Targeted metabolites in young leaves of hydroponic Amaranthus caudatus

Young, still-expanding leaves were taken from seven-week-old Amaranthus caudatus plants grown hydroponically, then freeze-dried and extracted with aqueous methanol. Organic acids, amino acids, sugars and polyols from a fixed panel were measured by gas chromatography–mass spectrometry after methoximation and trimethylsilylation. These plants were the untreated controls of a zinc exposure experiment.

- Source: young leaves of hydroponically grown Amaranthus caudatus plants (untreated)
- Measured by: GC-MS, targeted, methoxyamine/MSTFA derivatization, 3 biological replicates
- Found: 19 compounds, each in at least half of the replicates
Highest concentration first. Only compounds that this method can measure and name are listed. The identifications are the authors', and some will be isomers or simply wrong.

Pyroglutamic acid; Oxalic acid; Alanine; Succinic acid; Malonic acid; Erythronic acid; Sucrose; Citric acid; Malic acid; Aconitic acid; Glycerol; Valine; Proline: detected in 2 of 3; Fumaric acid; myo-Inositol; Isoleucine; Glucose; Arabinose; Galactose.

Oxalic acid and alanine are among the leading compounds, alongside pyroglutamic acid, which partly arises from glutamine and glutamate during derivatization. Sucrose is lower in rank than in mature leaves, in line with young leaves being sinks that import and consume sugar.